# ER membrane protein complex subunit 10 (emc10) in Danio rerio

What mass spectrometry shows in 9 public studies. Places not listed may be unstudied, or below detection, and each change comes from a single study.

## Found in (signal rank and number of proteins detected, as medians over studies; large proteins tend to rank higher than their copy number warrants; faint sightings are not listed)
- brain | #120 of 800 (1 study)
- retina | #200 of 1300 (1 study)
- embryo | #2000 of 5700 (2 studies, 1700 to 2200)
- PAC2 cells | #2300 of 6400 (1 study)
- liver | #2500 of 5200 (1 study)
- atrium | #2700 of 5300 (1 study)
- larva | #2900 of 6000 (1 study)
- larval trunk | #2900 of 5700 (1 study)
- ventricle | #3000 of 5000 (1 study)